stat3 (Signal transducer and activator of transcription), Danio rerio

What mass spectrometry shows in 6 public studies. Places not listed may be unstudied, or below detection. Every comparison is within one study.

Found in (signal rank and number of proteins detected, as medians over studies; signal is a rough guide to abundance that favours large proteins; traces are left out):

  ventricle; no. 1300 of 5000 (1 study)
  PAC2 cells; no. 1600 of 6400 (1 study)
  atrium; no. 1400 of 5300 (1 study)
  sperm; no. 2200 of 4700 (1 study)
  larval trunk; no. 2900 of 5700 (1 study)
  liver; no. 2800 of 5200 (1 study)
  embryo; no. 3500 of 7700 (1 study)

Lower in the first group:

  day 14 (stationary phase) vs day 8 (exponential phase), in zebrafish PAC2 embryonic cell line cultured cells: 1.6x (n=4)